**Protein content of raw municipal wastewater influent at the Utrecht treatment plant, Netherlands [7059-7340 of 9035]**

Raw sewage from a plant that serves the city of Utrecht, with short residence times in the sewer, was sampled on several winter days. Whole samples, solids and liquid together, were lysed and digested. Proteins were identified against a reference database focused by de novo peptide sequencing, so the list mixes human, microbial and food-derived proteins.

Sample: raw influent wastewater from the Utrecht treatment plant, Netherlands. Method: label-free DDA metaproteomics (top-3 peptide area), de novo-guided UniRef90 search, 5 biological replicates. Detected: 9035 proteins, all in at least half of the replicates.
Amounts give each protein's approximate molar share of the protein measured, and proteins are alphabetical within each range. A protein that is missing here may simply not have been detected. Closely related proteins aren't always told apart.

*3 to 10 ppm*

| Id | Protein name | Organism |
| --- | --- | --- |
| A0A0E0ML83 | Bifunctional inhibitor/plant lipid transfer protein/seed storage helical domain-containing protein | Oryza punctata |
| A0A0J0URM5 | Catalase |  |
| A0A0Q4S5X6 | Cell surface protein |  |
| A0A0Q5MX35 | Flagellin |  |
| A0A0Q9ZQ65 | Aromatic hydrocarbon degradation protein |  |
| A0A0Q9ZW00 | Peptidyl-prolyl cis-trans isomerase |  |
| A0A0S9F0Q4 | Cell surface protein |  |
| A0A0S9NWL4 | Branched-chain-amino-acid aminotransferase |  |
| A0A139K395 | Cell surface protein |  |
| A0A1B3LVL9 | Co-chaperonin GroES |  |
| A0A1C5MKS7 | L-fucose isomerase |  |
| A0A1C6H4T5 | Lactose-binding protein |  |
| A0A1E4V2D9 | Ribonucleoside-diphosphate reductase |  |
| A0A1J0LMB6 | Small ribosomal subunit protein uS4 |  |
| A0A1Z8NB88 | UvrABC system protein A |  |
| A0A241VWI5 | SCP-2 sterol transfer family protein |  |
| A0A241WP50 | Transporter |  |
| A0A255SR08 | OmpA-like domain-containing protein |  |
| A0A2D5K5Y4 | Small ribosomal subunit protein uS5 |  |
| A0A2D5P6D2 | Thioredoxin |  |
| A0A2D6PF55 | Chaperonin GroEL |  |
| A0A2D6PG91 | Chaperonin GroEL |  |
| A0A2D7MP19 | Chaperone protein DnaK |  |
| A0A2D8UGG7 | Glyceraldehyde-3-phosphate dehydrogenase |  |
| A0A2G2HFW2 | Elongation factor G |  |
| A0A2R3N2L0 | Small ribosomal subunit protein uS8 |  |
| A0A2Z2LPY2 | Flagellin |  |
| A0A3B9GRH1 | Nucleotidyltransferase |  |
| A0A3D2ECZ8 | Flagellin |  |
| A0A3L9YIU1 | Flagellin |  |
| A0A3R6N0G4 | Flagellin |  |
| A0A416VHI8 | Aminotransferase |  |
| A0A443XGU6 | pullulanase |  |
| A0A4Q0ZMH7 | Aconitate hydratase B |  |
| A0A5B7UEY8 | DNA-directed RNA polymerase subunit alpha |  |
| A0A5C6HSN7 | TonB-dependent receptor |  |
| A0A5C7QTF2 | Catalase-peroxidase |  |
| A0A5J6QBN9 | Alkyl hydroperoxide reductase C |  |
| A0A653XTG4 | Aldehyde dehydrogenase B |  |
| A0A6H2F1S5 | Chaperonin GroEL |  |
| A0A6L6TQL9 | S-layer homology domain-containing protein |  |
| A0A7L8V3E1 | OmpA family protein |  |
| A0A7S5EXQ2 | IGH c1998_heavy_IGHV3-7_IGHD3-16_IGHJ3 | Homo sapiens |
| A0A7U9HMI5 | Acyl-CoA dehydrogenase |  |
| A0A7X8R296 | DNA-directed RNA polymerase subunit beta' |  |
| A0A7X9XGM4 | Probable transaldolase |  |
| A0A847QGH9 | DNA-directed RNA polymerase subunit beta |  |
| A0A8I5TRN2 | Glyceraldehyde 3-phosphate dehydrogenase NAD(P) binding domain-containing protein | Pongo abelii |
| A0A924H442 | Phosphoenolpyruvate carboxykinase (ATP) |  |
| A0A924T7D4 | Branched-chain-amino-acid aminotransferase |  |
| A0A927T246 | Chaperone protein DnaK |  |
| A0A928ME91 | Phosphoenolpyruvate carboxykinase (ATP) |  |
| A0A928RK81 | Threonine--tRNA ligase |  |
| A0A939R0Z2 | Chaperonin GroEL |  |
| A0A941UER8 | Triosephosphate isomerase |  |
| A0A943TGC7 | Flagellin |  |
| A0A952YGI0 | F0F1 ATP synthase subunit alpha |  |
| A0A966GY29 | Sec-dependent nitrous-oxide reductase |  |
| A0A972DG52 | Elongation factor Tu |  |
| A0A9D9R8X1 | Malate dehydrogenase |  |
| A0A9D9VGM8 | DUF1080 domain-containing protein |  |
| A0A9E0GNP3 | Fumarate hydratase class I |  |
| A0A9E0IFB7 | Ethanolamine utilization microcompartment protein EutM |  |
| A0A9E0PCZ0 | DNA-directed RNA polymerase subunit beta |  |
| A0AA43RT89 | RagB/SusD family nutrient uptake outer membrane protein |  |
| A0AA97HXT2 | Acetyl-CoA hydrolase/transferase family protein |  |
| Aave_3159 | Amino acid/amide ABC transporter substrate-binding protein HAAT family | Paracidovorax citrulli |
| ABW99_13955 | Aldehyde dehydrogenase | Pandoraea thiooxydans |
| ABW99_19620 | Superoxide dismutase | Pandoraea thiooxydans |
| accC | Biotin carboxylase | Malaciobacter molluscorum |
| aceE | Pyruvate dehydrogenase E1 component | Acinetobacter baylyi |
| AF80_04535 | O-acetylhomoserine aminocarboxypropyltransferase | Aliarcobacter butzleri |
| Alide2_4208 | Flagellin | Alicycliphilus denitrificans |
| ATF69_4165 | Flagellin | Acidovorax delafieldii |
| ATP5F1B | ATP synthase subunit beta | Gorilla gorilla |
| atpD | ATP synthase subunit beta | Delftia acidovorans |
| ATR_1766 | Cytochrome c domain-containing protein | Aliarcobacter trophiarum |
| AVENP_2536 | (3S)-malyl-CoA thioesterase | Arcobacter venerupis |
| B0174_08060 | Aldolase | Arcobacter caeni |
| B0682_07405 | Aconitate hydratase B | Lwoffella lincolnii |
| BcellWH2_03134 | Tetratricopeptide repeat protein | Bacteroides cellulosilyticus |
| BHF72_0369 | Tetracycline resistance protein TetQ | Cloacibacterium normanense |
| BHF72_2227 | Dihydrolipoamide acetyltransferase component of pyruvate dehydrogenase complex | Cloacibacterium normanense |
| BLONGUMMC1_01907 | ABC transporter substrate-binding protein | Bifidobacterium longum |
| C3729_10535 | Thioredoxin domain-containing protein | Cloacibacterium normanense |
| C6571_11285 | Amino acid ABC transporter substrate-binding protein | Simplicispira suum |
| C6P64_06245 | O-acetylhomoserine aminocarboxypropyltransferase | Malikia granosa |
| CAD | Multifunctional protein CAD | Homo sapiens |
| CIB84_003121 | VWFD domain-containing protein | Bambusicola thoracicus |
| CJ668_04465 | Flagellin | Aliarcobacter cryaerophilus |
| CJ670_07330 | Formate dehydrogenase | Aliarcobacter cryaerophilus |
| CP965_05215 | Nitrite reductase | Halarcobacter mediterraneus |
| CSX02_11360 | Flagellin | Agathobacter ruminis |
| dnaK | Chaperone protein DnaK | Oryzisolibacter propanilivorax |
| dnaK | Chaperone protein DnaK | Algoriphagus boseongensis |
| DRB17_04500 | Nitrate reductase subunit alpha | Ferruginivarius sediminum |
| DW250_06880 | TonB-dependent receptor | Segatella copri |
| EAI93_05970 | Carbohydrate ABC transporter substrate-binding protein | [Ruminococcus] torques |
| eno | Enolase | Dorea longicatena |
| eno | Enolase | Alterisphingorhabdus coralli |
| eno_2 | Enolase | Dorea longicatena |
| eutM | Ethanolamine utilization microcompartment protein EutM | Pseudothauera rhizosphaerae |
| eutM | Ethanolamine utilization microcompartment protein EutM | Pseudomonas nicosulfuronedens |
| EXN75_04640 | TonB-dependent receptor | Segatella hominis |
| F2Y51_24300 | S-layer homology domain-containing protein | Phocaeicola dorei |
| F7D25_01400 | RagB/SusD family nutrient uptake outer membrane protein | Segatella copri |
| fadL | Outer membrane protein transport protein OMPP1/FadL/TodX family | Pseudomonas fragi |
| fba | Fructose-1 6-bisphosphate aldolase class II | Bacteroides graminisolvens |
| FHI69_08420 | Isocitrate lyase | Janthinobacterium lividum |
| fusA_1 | Elongation factor G | Anaerotruncus colihominis |
| fusA_2 | Elongation factor G | Comamonas testosteroni |
| fusA_2 | Elongation factor G | Pandoraea sputorum |
| G113_18814 | Thioredoxin | Aeromonas molluscorum |
| G2HS06 | Large ribosomal subunit protein uL13 |  |
| gap | Glyceraldehyde-3-phosphate dehydrogenase | Megasphaera micronuciformis |
| GAQ59_20120 | Cell surface protein | Bacteroides uniformis |
| gdhA | Glutamate dehydrogenase | Phocaeicola vulgatus |
| gdhB | NAD-specific glutamate dehydrogenase | Bacteroides fragilis |
| glgA_2 | Glycogen synthase | Faecalibacterium prausnitzii |
| groEL | Chaperonin GroEL | Robbsia andropogonis |
| groEL | Chaperonin GroEL | Caballeronia arvi |
| groL | Chaperonin GroEL | Anaerobutyricum hallii |
| guaB | Inosine-5'-monophosphate dehydrogenase | Trichococcus ilyis |
| HAG5 | 2S seed storage protein | Helianthus annuus |
| HannXRQ_Chr04g0110291 | Putative glucose/ribitol dehydrogenase | Helianthus annuus |
| HanXRQr2_Chr04g0170731 | 11-S seed storage protein plant | Helianthus annuus |
| hcp | Hydroxylamine reductase | Clostridium tepidiprofundi |
| HMPREF0645_0562 | OmpA family protein | Hallella bergensis |
| HMPREF1202_02706 | Alcohol dehydrogenase iron-type/glycerol dehydrogenase GldA domain-containing protein | [Ruminococcus] lactaris |
| HMPREF1535_01099 | SusC/RagA family TonB-linked outer membrane protein | Parabacteroides goldsteinii |
| HRNR | Hornerin | Homo sapiens |
| I593_00017 | Metallo-beta-lactamase domain-containing protein | Acinetobacter tandoii |
| ilvC | Ketol-acid reductoisomerase (NADP(+)) | Tolumonas auensis |
| ilvC | Ketol-acid reductoisomerase (NADP(+)) | Clostridium botulinum |
| ilvC | Ketol-acid reductoisomerase (NADP(+)) | Oribacterium sinus |
| ilvE | branched-chain-amino-acid transaminase | Phocaeicola vulgatus |
| infB | Translation initiation factor IF-2 | Arcobacter sp. AZ-2023 |
| IS491_13555 | Phosphoribosylaminoimidazolecarboxamide formyltransferase | Clostridium beijerinckii |
| JEQ12_014359 | IF rod domain-containing protein | Ovis aries |
| JEQ12_014878 | L-lactate dehydrogenase | Ovis aries |
| KIW84_055578 | Cupin type-1 domain-containing protein | Pisum sativum |
| KRT4 | Keratin 4 | Gorilla gorilla |
| LDHB | L-lactate dehydrogenase | Bubalus bubalis |
| LOC101128494 | Peptidase S1 domain-containing protein | Gorilla gorilla |
| LOC101489278 | Legumin A-like | Cicer arietinum |
| LOC116235565 | Myosin heavy chain 1 | Phasianus colchicus |
| LPB137_13280 | Flagellin | Poseidonibacter parvus |
| M1A5Q3 | Cysteine proteinase inhibitor | Solanum tuberosum |
| MCC10015_2121 | ABC transporter solute-binding protein family 1 | Bifidobacterium longum |
| mdeA_1 | Methionine gamma-lyase | Blautia obeum |
| MUC5AC | Mucin 5AC oligomeric mucus/gel-forming | Homo sapiens |
| nosZ | Nitrous-oxide reductase Sec-dependent | Cloacibacterium normanense |
| oadA2 | Biotin attachment protein | Arcobacter ellisii |
| ompA | Outer membrane protein A | Xenorhabdus mauleonii |
| ompAI | Outer membrane protein | Aeromonas salmonicida |
| P256_00667 | Aconitate hydratase B | Acinetobacter nectaris |
| pal | Peptidoglycan-associated lipoprotein | Escherichia coli |
| pckA | Phosphoenolpyruvate carboxykinase (ATP) | Prevotella corporis |
| pckA | Phosphoenolpyruvate carboxykinase (ATP) | Paenibacillus alvei |
| pckA | Phosphoenolpyruvate carboxykinase (ATP) | [Ruminococcus] torques |
| pckA | Phosphoenolpyruvate carboxykinase (ATP) | Aggregatimonas sangjinii |
| pckA | Phosphoenolpyruvate carboxykinase (ATP) | Butyrivibrio proteoclasticus |
| pflB | Formate acetyltransferase | [Ruminococcus] lactaris |
| phaB | Acetoacetyl-CoA reductase | Pararobbsia alpina |
| PIGR | Polymeric immunoglobulin receptor | Capra hircus |
| pnp | Polyribonucleotide nucleotidyltransferase | Acinetobacter nectaris |
| ppdK | Pyruvate phosphate dikinase | Blautia obeum |
| ppdK | Pyruvate phosphate dikinase | Anaerosacchariphilus polymeriproducens |
| QVD17_17243 | Cupin type-1 domain-containing protein | Tagetes erecta |
| R6VJH6 | Phosphoenolpyruvate carboxykinase (ATP) |  |
| R6YME0 | Triosephosphate isomerase |  |
| R9MCB3 | Small ribosomal subunit protein uS9 |  |
| ROSEINA2194_00384 | Flagellin | Roseburia inulinivorans |
| rplA | Large ribosomal subunit protein uL1 | Streptococcus parauberis |
| rplE | Large ribosomal subunit protein uL5 | Pseudomonas syringae |
| rplI | Large ribosomal subunit protein bL9 | Tolumonas auensis |
| rplL | Large ribosomal subunit protein bL12 | Lachnospira eligens |
| rplM | Large ribosomal subunit protein uL13 | Aliarcobacter butzleri |
| rplM | 50S ribosomal protein L13 | Arcobacter suis |
| rplN | Large ribosomal subunit protein uL14 | Agathobacter rectalis |
| rplP | Large ribosomal subunit protein uL16 | Oxalobacter paraformigenes |
| rplW | Large ribosomal subunit protein uL23 | Cloacibacterium normanense |
| rpoA | DNA-directed RNA polymerase subunit alpha | Elizabethkingia meningoseptica |
| rpoC | DNA-directed RNA polymerase subunit beta' | Segatella copri |
| rpoD | RNA polymerase sigma factor SigA | Aliarcobacter cibarius |
| rpsA | Small ribosomal subunit protein bS1 | Klebsiella michiganensis |
| rpsB | Small ribosomal subunit protein uS2 | Faecalibacterium duncaniae |
| rpsD | Small ribosomal subunit protein uS4 | Polaromonas sp. |
| rpsG | Small ribosomal subunit protein uS7 | Granulicatella elegans |
| rpsI | Small ribosomal subunit protein uS9 | Arcobacter caeni |
| rpsL | Small ribosomal subunit protein uS12 | Collinsella aerofaciens |
| SAMN02745977_01819 | Amino acid/amide ABC transporter substrate-binding protein HAAT family | Brachymonas denitrificans |
| SAMN04489711_12330 | Flagellin | Paracidovorax wautersii |
| SAMN05216375_10420 | Glycosyl hydrolase family 4 C-terminal domain-containing protein | Trichococcus ilyis |
| SAMN05421734_10581 | Formate acetyltransferase | Pelagirhabdus alkalitolerans |
| SAMN05444278_1077 | Malate dehydrogenase (NAD) | Psychroflexus salarius |
| sdhA_1 | Succinate dehydrogenase flavoprotein subunit | Acinetobacter baumannii |
| SOD1 | superoxide dismutase | Gallus gallus |
| srlD | Sorbitol-6-phosphate dehydrogenase | Aeromonas caviae |
| TCM_026589 | Eukaryotic aspartyl protease family protein putative | Theobroma cacao |
| TPI1 | Triosephosphate isomerase | Gorilla gorilla |
| TPI1 | Triosephosphate isomerase | Homo sapiens |
| TPI1 | Triosephosphate isomerase | Pongo abelii |
| tpiA | Triosephosphate isomerase | Klebsiella pneumoniae |
| tpiA | Triosephosphate isomerase | Bacteroides graminisolvens |
| tpiA | Triosephosphate isomerase | Isachenkonia alkalipeptolytica |
| tpiA | Triosephosphate isomerase | Morganella morganii |
| tuf | Elongation factor Tu | Aliarcobacter cryaerophilus |
| tuf | Elongation factor Tu | Terrilactibacillus tamarindi |
| tuf | Elongation factor Tu | Cellulophaga lytica |
| tuf | Elongation factor Tu | Lederbergia citrea |
| TXN | Thioredoxin | Homo sapiens |
| UniRef100_UPI0004E0CD0B | phosphopyruvate hydratase |  |
| UniRef100_UPI000825BAAB | elongation factor Tu |  |
| UniRef100_UPI000827CD12 | 6 7-dimethyl-8-ribityllumazine synthase |  |
| UniRef100_UPI000CCDF237 | porin |  |
| UniRef100_UPI00111984C5 | porin OmpAI |  |
| UniRef100_UPI0018F25F9B | maltose/maltodextrin ABC transporter substrate-binding protein MalE |  |
| UniRef100_UPI001C5E81F3 | porin OmpAI |  |
| UniRef100_UPI001CF9EA0F | legumin B-like |  |
| UniRef100_UPI0021161103 | porin OmpAI |  |
| UniRef100_UPI0021B4ED36 | major outer membrane protein |  |
| UniRef100_UPI0021E933F4 | porin |  |
| UniRef100_UPI002AA63E96 | 30S ribosomal protein S7 |  |
| UniRef100_UPI002AA8B414 | ketol-acid reductoisomerase |  |
| UniRef100_UPI003003D799 | porin |  |
| UniRef90_UPI00047D7299 | outer membrane protein transport protein |  |
| UniRef90_UPI00048DB2A6 | SusC/RagA family TonB-linked outer membrane protein |  |
| UniRef90_UPI00057D78B0 | flagellin |  |
| UniRef90_UPI0006B62892 | SusC/RagA family TonB-linked outer membrane protein |  |
| UniRef90_UPI00083A133E | porin |  |
| UniRef90_UPI0009BA1C11 | fumarate reductase/succinate dehydrogenase flavoprotein subunit |  |
| UniRef90_UPI000AB937DC | catalase |  |
| UniRef90_UPI000C24B957 | aldehyde dehydrogenase |  |
| UniRef90_UPI000C71638E | Briakinumab FAb light chain |  |
| UniRef90_UPI000C8397CF | ferrous iron transport protein B |  |
| UniRef90_UPI000E4FB8CD | pyruvate phosphate dikinase |  |
| UniRef90_UPI000EB162C3 | glutamine-hydrolyzing GMP synthase |  |
| UniRef90_UPI000EF4D059 | 5-methyltetrahydropteroyltriglutamate-- homocysteine S-methyltransferase |  |
| UniRef90_UPI001107B200 | formate C-acetyltransferase |  |
| UniRef90_UPI00117B1D04 | glutamine-hydrolyzing GMP synthase |  |
| UniRef90_UPI0012309B8B | response regulator |  |
| UniRef90_UPI00164D7A5E | 6-phospho-alpha-glucosidase |  |
| UniRef90_UPI0016748541 | FKBP-type peptidyl-prolyl cis-trans isomerase |  |
| UniRef90_UPI001932ECCF | flagellin |  |
| UniRef90_UPI00195F29DC | triose-phosphate isomerase |  |
| UniRef90_UPI001C1029E0 | porin |  |
| UniRef90_UPI001C10CF46 | ABC transporter substrate-binding protein |  |
| UniRef90_UPI001CF9EA0F | legumin B-like |  |
| UniRef90_UPI001EFB4B50 | DNA-directed RNA polymerase subunit alpha |  |
| UniRef90_UPI001F5FF57B | The heavy chain of SARS-CoV-2 antibody A19-61.1 |  |
| UniRef90_UPI0020C671E7 | dihydrolipoyl dehydrogenase |  |
| UniRef90_UPI0021B4ED36 | major outer membrane protein |  |
| UniRef90_UPI0022218644 | fumarate reductase/succinate dehydrogenase flavoprotein subunit |  |
| UniRef90_UPI0023535A7D | acetate/propionate family kinase |  |
| UniRef90_UPI002409E1CD | elongation factor Tu |  |
| UniRef90_UPI00241F4DA3 | S-layer homology domain-containing protein |  |
| UniRef90_UPI00248E77D8 | chaperonin GroEL |  |
| UniRef90_UPI0025A3E378 | RagB/SusD family nutrient uptake outer membrane protein |  |
| UniRef90_UPI0025BFF6E9 | flagellin |  |
| UniRef90_UPI0025E4C1DB | cell surface protein |  |
| UniRef90_UPI0025FC95D0 | formate C-acetyltransferase |  |
| UniRef90_UPI00260F2191 | catalase/peroxidase HPI |  |
| UniRef90_UPI00266665A9 | trimeric porin PorB |  |
| UniRef90_UPI002666949B | 50S ribosomal protein L14 |  |
| UniRef90_UPI00272C80CC | branched-chain amino acid aminotransferase |  |
| UniRef90_UPI0027B91000 | Hsp70 family protein |  |
| UniRef90_UPI0027E0FD74 | elongation factor Tu |  |
| UniRef90_UPI002882E416 | flagellin |  |
| UniRef90_UPI0028830AF0 | flagellin |  |
| UniRef90_UPI002896897B | cell surface protein |  |
| UniRef90_UPI0028973BD6 | flagellin |  |
| UniRef90_UPI0028EE3C1C | D-ribose ABC transporter substrate-binding protein |  |
| UniRef90_UPI0029FF2F3C | thiazole synthase |  |
| UniRef90_UPI002A29388B | pyruvate:ferredoxin (flavodoxin) oxidoreductase |  |
| UniRef90_UPI002A836156 | phosphopyruvate hydratase |  |
| UniRef90_UPI002AABCFCE | DNA-directed RNA polymerase subunit beta |  |
| UniRef90_UPI002B63C94B | TAT-dependent nitrous-oxide reductase |  |
| UniRef90_UPI002B82B882 | porin |  |
| UniRef90_UPI002D0BA6AA | porin |  |
| UniRef90_UPI00307BE26D | molecular chaperone DnaK |  |
| W5QGD1 | L-lactate dehydrogenase |  |